Title: XP_017278001.1 – serotransferrin-like, Kryptolebias marmoratus

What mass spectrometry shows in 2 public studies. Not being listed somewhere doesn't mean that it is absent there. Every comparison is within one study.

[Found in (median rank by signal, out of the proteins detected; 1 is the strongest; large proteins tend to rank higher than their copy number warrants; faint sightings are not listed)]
  gonad	no. 15 of 370 (1 study)
  brain	no. 48 of 810 (1 study)
  liver	no. 65 of 800 (1 study)
  forebrain	no. 160 of 1200 (1 study)